SAUSA300_2473 (Alpha/beta hydrolase fold-3 domain-containing protein), Staphylococcus aureus [A0A0H2XJG5]

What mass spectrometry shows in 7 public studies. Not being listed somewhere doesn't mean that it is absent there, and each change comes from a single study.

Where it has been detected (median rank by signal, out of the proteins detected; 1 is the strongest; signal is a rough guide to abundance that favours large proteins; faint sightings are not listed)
• cultured cells  rank 410 of 1400 (7 studies, 280 to 550)

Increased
• 16 h vs 3 h of growth — cells of Staphylococcus aureus USA300 LAC grown in TSB — 1.8× (n=4)
• growth on bovine serum vs growth on BHI — Staphylococcus aureus JE2 (MRSA) cultures grown on agar — 3.5× (n=5)
• growth in milk vs growth on BHI — Staphylococcus aureus JE2 (MRSA) cultures grown on agar — 2.1× (n=5)

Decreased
• growth in milk vs growth on bovine serum — Staphylococcus aureus JE2 (MRSA) cultures grown on agar — 1.6× (n=5)